**BUB3-interacting and GLEBS motif-containing protein ZNF207 (ZNF207), Homo sapiens (entries 1 to 291 of 875)**

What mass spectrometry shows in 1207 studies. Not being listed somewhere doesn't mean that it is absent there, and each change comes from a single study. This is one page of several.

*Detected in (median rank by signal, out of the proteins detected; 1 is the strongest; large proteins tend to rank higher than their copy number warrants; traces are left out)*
* telencephalic organoids: rank 140 of 5900 (1 study)
* neural stem cells: rank 320 of 8400 (2 studies, 300 to 330)
* Flp-In T-REx 293 cells: rank 410 of 8300 (1 study)
* Merkel cell carcinoma xenograft tumor (Homo sapiens with Mus musculus): rank 480 of 11000 (1 study)
* lymphoma cell lines: rank 460 of 9100 (1 study)
* HCT-15 cells: rank 390 of 5900 (2 studies, 210 to 570)
* double-positive cells: rank 390 of 5800 (1 study)
* neurons: rank 410 of 5800 (1 study)
* hematopoietic stem cells: rank 340 of 3500 (1 study)
* HEK293T cells (Homo sapiens with Severe acute respiratory syndrome coronavirus 2): rank 420 of 5200 (1 study)
* KM12 cells: rank 500 of 6700 (1 study)
* exocrine pancreas parenchyma: rank 510 of 5900 (1 study)
* HD-MB03 cells: rank 440 of 4300 (2 studies, 270 to 620)
* imBMEP-A cells: rank 400 of 3500 (1 study)
* trophectoderm-like cells: rank 630 of 8600 (1 study)
* EA.hy926 cells: rank 620 of 7900 (2 studies, 610 to 630)
* aortic smooth muscle cells: rank 520 of 5300 (1 study)
* ventricular zone: rank 360 of 2600 (1 study)
* JHOC-5 cells: rank 590 of 6900 (2 studies, 550 to 640)
* NLF cells: rank 440 of 3600 (1 study)
* T-REx-293 cells: rank 620 of 7100 (2 studies, 460 to 780)
* hESC-derived organoids: rank 640 of 7200 (1 study)
* DU145 cells: rank 630 of 6200 (2 studies, 580 to 680)
* NBL-S cells: rank 500 of 3900 (1 study)
* neural progenitor cells: rank 680 of 6500 (4 studies, 270 to 740)
* KM12SM cells: rank 690 of 6700 (1 study)
* IGROV1 cells: rank 610 of 5200 (1 study)
* RS4;11 cells: rank 660 of 5800 (1 study)
* NT2 cells: rank 690 of 6100 (2 studies, 580 to 800)
* OV81.2 cells: rank 750 of 7200 (1 study)
* AC16 cells: rank 720 of 6500 (2 studies, 600 to 850)
* frontal lobe: rank 490 of 3000 (1 study)
* cortical plate: rank 460 of 2600 (1 study)
* BeWo b30 cells: rank 590 of 4000 (1 study)
* VL-17A cells: rank 730 of 6100 (1 study)
* LX-2 cells: rank 810 of 7300 (2 studies, 390 to 1200)
* A549-ACE2 cells (Homo sapiens with Severe acute respiratory syndrome-related coronavirus): rank 730 of 5700 (1 study)
* UT-7 cells: rank 740 of 5900 (1 study)
* prostate cancer cells: rank 810 of 7100 (3 studies, 450 to 2000)
* ES-2 cells: rank 680 of 4800 (1 study)
* H460 cells: rank 670 of 4800 (2 studies, 520 to 820)
* KM12C cells: rank 810 of 6800 (1 study)
* LP-1 cells: rank 890 of 8100 (1 study)
* SK-MEL-147 cells: rank 890 of 8000 (1 study)
* MFM223 and MDA-MB-231 cells: rank 850 of 6900 (1 study)
* HSC-6 cells: rank 590 of 3200 (1 study)
* chronic lymphocytic leukemia cells: rank 640 of 3800 (3 studies, 450 to 790)
* BLM cells: rank 910 of 7700 (1 study)
* OCI-AML5 cells: rank 800 of 5900 (1 study)
* SIG-M5 cells: rank 790 of 5800 (1 study)
* stem cell-derived islets: rank 720 of 4700 (1 study)
* H441 cells: rank 920 of 7600 (3 studies, 470 to 1600)
* MOLM-13 cells: rank 740 of 4800 (4 studies, 380 to 1100)
* SNU-387 cells: rank 850 of 6300 (2 studies, 220 to 1500)
* endothelial colony forming cells: rank 980 of 8300 (1 study)
* pancreatic cancer cells: rank 850 of 6300 (3 studies, 530 to 2000)
* intrahepatic cholangiocarcinoma cell lines: rank 560 of 2700 (1 study)
* iPSC-derived midbrain progenitor cells: rank 890 of 6700 (1 study)
* OVCAR-3 cells: rank 940 of 7300 (3 studies, 790 to 990)
* melanoma tumor: rank 570 of 2700 (1 study)
* PL-21 cells: rank 850 of 5700 (1 study)
* lentoid bodies: rank 1000 of 8700 (1 study)
* SCC-25 cells: rank 640 of 3300 (1 study)
* DKFZ-BT40 cells: rank 850 of 5600 (1 study)
* OPM-2 cells: rank 1000 of 8100 (1 study)
* NIH:OVCAR-3 cells: rank 800 of 4900 (1 study)
* SW620 cells: rank 810 of 5000 (6 studies, 660 to 1800)
* AML cells: rank 890 of 6000 (3 studies, 750 to 1000)
* CaOV3 cells: rank 820 of 5000 (1 study)
* Ewing sarcoma cells: rank 990 of 7300 (1 study)
* CD8+ CAR-T cells: rank 920 of 6400 (1 study)
* brain endothelial cells: rank 1100 of 8500 (1 study)
* SD-1 cells: rank 880 of 5700 (1 study)
* intermediate monocytes: rank 740 of 4100 (1 study)
* iPSC-derived cardiomyocyte differentiation culture: rank 770 of 4400 (1 study)
* SKM-1 cells: rank 900 of 6000 (1 study)
* OMM2.5 cells: rank 680 of 3400 (1 study)
* Jurkat cells: rank 900 of 5900 (18 studies, middle half 710 to 1400)
* Mono-Mac-6 cells: rank 910 of 6000 (1 study)
* MAST109 cells: rank 1100 of 8700 (1 study)
* AMO-1 cells: rank 860 of 5300 (1 study)
* kidney endothelial cells: rank 1100 of 8500 (1 study)
* MNT-1 cells: rank 900 of 5800 (2 studies, 670 to 1100)
* HEK293A cells: rank 790 of 4400 (1 study)
* Panc-1 cells: rank 920 of 5900 (7 studies, 800 to 2200)
* A375R cells: rank 900 of 5600 (1 study)
* HEK293 cells: rank 890 of 5500 (52 studies, middle half 630 to 1200)
* K562 cells: rank 920 of 5900 (23 studies, middle half 670 to 1200)
* A549-ACE2 cells (Homo sapiens with Severe acute respiratory syndrome coronavirus 2): rank 910 of 5700 (3 studies, 700 to 2000)
* CD4+ T cells: rank 1100 of 7700 (3 studies, 870 to 1800)
* Mast97 cells: rank 1100 of 8700 (1 study)
* A549-ACE2 cells: rank 910 of 5700 (3 studies, 740 to 2200)
* SW480 cells: rank 980 of 6500 (9 studies, middle half 740 to 1400)
* H1792 cells: rank 660 of 2900 (1 study)
* OVSAHO cells: rank 870 of 5000 (1 study)
* EOL-1 cells: rank 940 of 5900 (1 study)
* H1299 cells: rank 1100 of 7300 (3 studies, 590 to 1300)
* KG-1 cells: rank 970 of 6000 (1 study)
* pluripotent stem cell-derived neurons: rank 800 of 4100 (1 study)
* inner foreskin: rank 300 of 580 (1 study)
* KG-1a cells: rank 970 of 6000 (1 study)
* OCI-AML3 cells: rank 830 of 4300 (3 studies, 650 to 880)
* U-87 MG cells: rank 1100 of 7900 (2 studies, 810 to 1400)
* A2780 cells: rank 990 of 6100 (4 studies, 690 to 1200)
* B-ALL cells: rank 550 of 1800 (1 study)
* JeKo-1 cells: rank 950 of 5500 (1 study)
* articular chondrocytes: rank 1100 of 7200 (1 study)
* pluripotent stem cells: rank 960 of 5600 (1 study)
* MM6 cells: rank 1000 of 5900 (1 study)
* A375 cells: rank 970 of 5600 (14 studies, middle half 810 to 1300)
* lung endothelial cells: rank 1200 of 8500 (1 study)
* SK-HEP-1 cells: rank 780 of 3600 (1 study)
* Huh7 xenograft tumor (Homo sapiens with Mus musculus): rank 860 of 4400 (1 study)
* NCI-H23 cells: rank 960 of 5400 (2 studies, 670 to 1300)
* intestine: rank 610 of 2200 (1 study)
* LN-18 cells: rank 620 of 2300 (1 study)
* kidney organoids: rank 820 of 3800 (2 studies, 770 to 860)
* EGI-1 cells: rank 1000 of 5800 (1 study)
* outer foreskin: rank 330 of 600 (1 study)
* KCNR cells: rank 1200 of 8700 (1 study)
* mobilized peripheral blood CD34+ cells: rank 1200 of 8300 (1 study)
* leukemic stem/progenitor cells: rank 1200 of 7800 (1 study)
* Ramos cells: rank 900 of 4500 (5 studies, 530 to 1300)
* peripheral blood mononuclear cells: rank 1000 of 5900 (5 studies, 680 to 1700)
* PLB-985 cells: rank 1000 of 5900 (1 study)
* induced neurons: rank 1000 of 5900 (5 studies, 680 to 3500)
* HEK293 Flp-In cells: rank 1200 of 8400 (1 study)
* skin tumor: rank 1100 of 6500 (1 study)
* THP-1 cells: rank 910 of 4400 (17 studies, middle half 800 to 1300)
* naive B cells: rank 790 of 3300 (2 studies, 590 to 980)
* SCC13 cells: rank 900 of 4400 (1 study)
* SQ20B cells: rank 780 of 3200 (1 study)
* AML blasts: rank 1000 of 5800 (2 studies, 670 to 1400)
* SK-MEL-2 cells: rank 1100 of 6600 (1 study)
* KYSE-270 cells: rank 1200 of 8300 (1 study)
* THP-1 cells (Homo sapiens with Semliki Forest virus): rank 970 of 4900 (1 study)
* patient-derived glioblastoma cells: rank 880 of 4100 (1 study)
* ML-2 cells: rank 1100 of 5800 (1 study)
* T cells: rank 850 of 3700 (7 studies, 660 to 1500)
* QBI-293 cells: rank 1200 of 7000 (1 study)
* Expi293F cells: rank 820 of 3400 (1 study)
* SH-SY5Y cells: rank 1200 of 7100 (15 studies, middle half 880 to 1700)
* 451Lu cells: rank 880 of 4000 (1 study)
* liver endothelial cells: rank 1300 of 8400 (1 study)
* ME-1 cells: rank 1100 of 5800 (1 study)
* MelJuSo cells: rank 1000 of 5000 (2 studies, 950 to 1100)
* liver metastasis: rank 1200 of 7000 (1 study)
* OV231 cells: rank 1200 of 7200 (1 study)
* Flp-In 293 cells: rank 1300 of 7700 (1 study)
* HBEC3-KT cells: rank 980 of 4600 (1 study)
* stem cell-derived cerebral organoids: rank 1100 of 5600 (1 study)
* umbilical vein endothelial cells: rank 1100 of 5900 (3 studies, 440 to 1700)
* SeAx cells: rank 850 of 3500 (1 study)
* MM.1S cells: rank 1100 of 5600 (8 studies, middle half 830 to 1300)
* OCI-AML2 cells: rank 1000 of 5200 (2 studies, 940 to 1100)
* SaOS-2 cells: rank 1200 of 7000 (1 study)
* SET-2 cells: rank 1100 of 5900 (1 study)
* LPS141 cells: rank 1200 of 6600 (1 study)
* SUP-T1 cells: rank 760 of 2700 (2 studies, 570 to 950)
* induced regulatory T cells: rank 870 of 3500 (1 study)
* A431 cells: rank 1200 of 6200 (4 studies, 890 to 2400)
* NT2-D1 cells: rank 1000 of 4800 (1 study)
* HT-29 cells: rank 1300 of 7100 (6 studies, 680 to 3800)
* hTERT-BJ-5ta fibroblasts: rank 720 of 2300 (1 study)
* CCRF-CEM cells: rank 900 of 3600 (1 study)
* IMR-90 cells: rank 1300 of 7500 (1 study)
* cardiac endothelial cells: rank 1400 of 8400 (1 study)
* MO3.13 cells: rank 620 of 1700 (3 studies, 370 to 1300)
* OMM2.3 cells: rank 860 of 3300 (1 study)
* blood outgrowth endothelial cells: rank 1400 of 8300 (1 study)
* colorectal adenoma: rank 1100 of 5200 (2 studies, 720 to 1500)
* breast tumor: rank 1000 of 4600 (5 studies, 580 to 3300)
* induced pluripotent stem cells: rank 1300 of 7100 (19 studies, middle half 910 to 1600)
* H1975 cells: rank 830 of 3000 (1 study)
* HUVEC-CS cells: rank 1200 of 5900 (1 study)
* HAP1 cells: rank 1300 of 7000 (12 studies, middle half 820 to 1800)
* Kasumi-1 cells: rank 1000 of 4500 (3 studies, 730 to 2200)
* HEL92.1.7 cells: rank 1200 of 5800 (1 study)
* hTERT RPE-1 cells: rank 1300 of 7100 (3 studies, 1300 to 4400)
* medulloblastoma: rank 1400 of 7700 (2 studies, 960 to 1700)
* MIA PaCa-2 cells: rank 1100 of 5100 (13 studies, middle half 1000 to 1700)
* KURAMOCHI cells: rank 1100 of 5100 (1 study)
* NB4 cells: rank 1100 of 4900 (2 studies, 800 to 1400)
* IMR-32 cells: rank 880 of 3200 (1 study)
* thymus: rank 860 of 3100 (1 study)
* NCI-H2030 cells: rank 1200 of 5600 (2 studies, 1100 to 1200)
* iPSC-derived cardiomyocytes: rank 1200 of 6100 (6 studies, 680 to 3000)
* cultured cancer cells: rank 1400 of 8300 (1 study)
* SW48 cells: rank 910 of 3400 (1 study)
* RD cells: rank 1400 of 7700 (2 studies, 800 to 2000)
* dentate gyrus: rank 1100 of 4900 (1 study)
* peripheral blood AML blasts: rank 1200 of 5500 (1 study)
* Hep3B2.1-7 cells: rank 1300 of 6600 (1 study)
* activated CD4+ T cells: rank 930 of 3400 (1 study)
* KARPAS-45 cells: rank 920 of 3400 (1 study)
* peripheral blood leukemia cells: rank 1200 of 5600 (3 studies)
* SU.86.86 cells: rank 1400 of 7900 (1 study)
* VCaP cells: rank 1300 of 6300 (2 studies, 900 to 1600)
* BT-474 cells: rank 1200 of 5800 (4 studies, 770 to 2700)
* H1944 cells: rank 830 of 2700 (1 study)
* CuFi-5 cells: rank 980 of 3700 (1 study)
* SK-OV-3 cells: rank 1000 of 3900 (5 studies, 670 to 1400)
* iPSC-derived neurons: rank 1300 of 6800 (6 studies, 1000 to 1600)
* JSQ-3 cells: rank 930 of 3300 (1 study)
* umbilical cord blood: rank 760 of 2200 (1 study)
* memory T cells: rank 1200 of 5500 (1 study)
* A549 cells: rank 1300 of 6200 (27 studies, middle half 990 to 1700)
* luminal progenitor cells: rank 1300 of 5800 (1 study)
* LGG275 astrocytoma cells: rank 1200 of 5300 (1 study)
* RKO cells: rank 1200 of 5200 (9 studies, middle half 1000 to 1900)
* adrenal gland: rank 1400 of 6900 (2 studies, 1100 to 1600)
* ERα-CALUX cells: rank 1100 of 4700 (1 study)
* HPB-ALL cells: rank 940 of 3200 (1 study)
* SiHa cells (Homo sapiens with Human papillomavirus type 16): rank 1000 of 3900 (1 study)
* MOLT-16 cells: rank 960 of 3400 (1 study)
* HSB-2 cells: rank 960 of 3300 (1 study)
* LOUCY cells: rank 1000 of 3600 (1 study)
* 2102Ep cells: rank 940 of 3200 (1 study)
* HCT116 cells: rank 1200 of 5300 (33 studies, middle half 1000 to 1600)
* HL-60 cells: rank 1100 of 4600 (6 studies, 440 to 2900)
* MRC-5 cells: rank 1000 of 3500 (1 study)
* SKOV3-IP1 cells: rank 1300 of 6300 (1 study)
* iPSC-derived cardiac cells: rank 1400 of 6800 (1 study)
* tonsil: rank 1000 of 3600 (2 studies, 840 to 1200)
* SW1990 cells: rank 1400 of 7000 (1 study)
* P12-ICHIKAWA cells: rank 980 of 3300 (1 study)
* EBC-1 cells: rank 1200 of 5000 (2 studies, 710 to 1700)
* 143B cells: rank 1100 of 4500 (1 study)
* MEG-01 cells: rank 1500 of 7300 (2 studies, 780 to 2100)
* exocrine pancreas: rank 1300 of 5800 (2 studies, 1100 to 1500)
* naive T cells: rank 1300 of 5400 (1 study)
* ALL-SIL cells: rank 990 of 3300 (1 study)
* A549 cells (Homo sapiens with Influenza B virus): rank 1300 of 5300 (1 study)
* MV4-11 cells: rank 1400 of 6300 (6 studies, 900 to 4000)
* ACH-3P cells: rank 880 of 2600 (1 study)
* DKFZ-BT66 cells: rank 1300 of 5700 (1 study)
* melanoma: rank 1500 of 7300 (3 studies, 460 to 3700)
* cerebral organoids: rank 1300 of 5400 (9 studies, middle half 960 to 1600)
* U2OS cells: rank 1200 of 5200 (18 studies, middle half 920 to 1700)
* ACHN cells: rank 1000 of 3400 (1 study)
* MKL-1 cells (Homo sapiens with Merkel cell polyomavirus): rank 1100 of 3900 (1 study)
* HEK293T cells: rank 1200 of 5100 (48 studies, middle half 710 to 1500)
* LS1034 cells: rank 1500 of 7900 (1 study)
* iPSC-derived podocytes: rank 1000 of 3400 (1 study)
* myotubes: rank 1000 of 3500 (2 studies, 960 to 1100)
* iPSC-derived myoblasts: rank 1300 of 5700 (1 study)
* Caki-1 cells: rank 1000 of 3400 (1 study)
* NCH82 cells: rank 900 of 2600 (1 study)
* A549 cells (Homo sapiens with Influenza A virus): rank 1500 of 7100 (4 studies, 1000 to 2800)
* HT-1080 cells: rank 1300 of 5000 (5 studies, 480 to 3300)
* 1321N1 cells: rank 1800 of 11000 (1 study)
* MCF-7 cells: rank 1200 of 4600 (27 studies, middle half 960 to 1600)
* MCF10A cells: rank 1300 of 5600 (9 studies, middle half 840 to 1700)
* T24 cells: rank 980 of 3000 (3 studies, 80 to 1200)
* Caki-2 cells: rank 1000 of 3300 (1 study)
* HMC3 cells: rank 1600 of 8100 (2 studies, 1500 to 1700)
* HaCaT cells: rank 1000 of 3200 (8 studies, middle half 770 to 1300)
* SK-N-BE(2) cells (Homo sapiens with Human alphaherpesvirus 3): rank 1400 of 5600 (1 study)
* pheochromocytoma cells: rank 1100 of 3600 (1 study)
* aortic endothelial cells: rank 1400 of 6100 (2 studies, 1200 to 1600)
* SK-BR-3 cells: rank 1400 of 5600 (3 studies, 510 to 3200)
* HepG2 cells: rank 1400 of 5800 (21 studies, middle half 960 to 1700)
* Huh7 cells: rank 1600 of 7300 (10 studies, middle half 810 to 2600)
* SUM159PT cells: rank 1400 of 5600 (6 studies, 800 to 4100)
* microglia: rank 1600 of 7200 (1 study)
* A431/CCKBR cells: rank 1100 of 3500 (1 study)
* PeTa cells: rank 1100 of 3700 (1 study)
* PEER cells: rank 1100 of 3400 (1 study)
* CD8+ T cells: rank 900 of 2400 (4 studies, 730 to 1400)
* regulatory T cells: rank 1000 of 3100 (1 study)
* 22Rv1 cells: rank 1300 of 5200 (7 studies, 370 to 2900)
* A549 cells (Homo sapiens with Severe acute respiratory syndrome coronavirus 2): rank 1200 of 4100 (4 studies, 820 to 2400)
* prostate cancer organoids: rank 1600 of 7100 (1 study)
* DAOY cells: rank 1400 of 5900 (2 studies, 990 to 1900)
* CD34+ bone marrow cells: rank 1200 of 4100 (1 study)
* SK-N-BE(2) cells: rank 1500 of 6600 (2 studies, 1400 to 1600)
* colon cancer cells: rank 1500 of 6100 (1 study)
* OVCAR-8 cells: rank 1500 of 6000 (3 studies, 1000 to 2200)
* epidermis of skin equivalent: rank 1100 of 3700 (1 study)
* BE(2)-C cells: rank 1400 of 5400 (2 studies, 1200 to 1600)
* A-498 cells: rank 1400 of 5300 (2 studies, 1100 to 1600)
* PANC-1 and stellate cell co-culture: rank 890 of 2200 (1 study)
* coronary artery endothelial cells: rank 1300 of 4800 (2 studies, 1100 to 1500)
* NCI-H1975 cells: rank 1400 of 5500 (2 studies, 940 to 1900)
* U937 cells: rank 1400 of 5400 (6 studies, 800 to 2900)
* 1411H cells: rank 880 of 2100 (1 study)
* C1R cells: rank 910 of 2200 (1 study)
* embryonic stem cells: rank 1600 of 7200 (5 studies, 720 to 2000)
* NCI-H292 cells: rank 870 of 2000 (1 study)
* SK-N-BE(2)-C cells: rank 1300 of 4700 (1 study)
* endometrium: rank 1200 of 4000 (1 study)